== INTS1 – Integrator complex subunit 1, Gallus gallus ==

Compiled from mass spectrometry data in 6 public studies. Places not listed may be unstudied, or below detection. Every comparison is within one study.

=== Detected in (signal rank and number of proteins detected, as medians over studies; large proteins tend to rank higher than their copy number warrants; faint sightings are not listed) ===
- bursa of Fabricius (Gallus gallus with Reticuloendotheliosis virus)  #1100 of 5600 (1 study)
- DT40 cells  #1600 of 5100 (2 studies, 1200 to 1900)
- chondrogenic micromass culture  #2200 of 5900 (1 study)
- midbrain  #2800 of 5800 (1 study)
- brain  #4200 of 6300 (1 study)

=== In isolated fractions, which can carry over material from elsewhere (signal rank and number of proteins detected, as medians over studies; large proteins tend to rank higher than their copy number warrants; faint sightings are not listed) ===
- DT40 cells, chromatin  #1000 of 5700 (1 study)

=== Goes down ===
- day 15 vs day 1 of chondrogenic culture [chondrogenic micromass cultures from chicken embryonic limb bud chondroprogenitor cells]: 2.4x (n=3)
- day 6 vs day 1 of chondrogenic culture [chondrogenic micromass cultures from chicken embryonic limb bud chondroprogenitor cells]: 1.5x (n=3)